Title: Multivesicular body subunit 12A (mvb-12) in Caenorhabditis elegans [Q17687]

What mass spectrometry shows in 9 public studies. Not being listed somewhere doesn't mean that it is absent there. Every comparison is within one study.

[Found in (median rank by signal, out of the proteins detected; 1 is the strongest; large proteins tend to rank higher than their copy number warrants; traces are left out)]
  embryo: rank 1300 of 1900 (1 study)
  whole organism: rank 2700 of 5200 (2 studies, 2600 to 2900)
  whole animal: rank 3000 of 4700 (2 studies, 2900 to 3000)
  whole body: rank 3200 of 4900 (2 studies, 2900 to 3500)

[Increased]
  whole L1 larvae of Caenorhabditis elegans (wild type N2) | UV-B (60 mJ/cm2, 6 h) vs mock treatment | 1.7-fold (n=5)
  whole L1 larvae of Caenorhabditis elegans lin-52(n771) mutants | UV-B (60 mJ/cm2, 6 h) vs mock treatment | 1.6-fold (n=5)
  whole 4-day-old adult Caenorhabditis elegans EG1285 unc-47p::GFP GABAergic reporter worms | 200 µg/mL silica nanoparticles vs water mock control | 1.5-fold (n=6)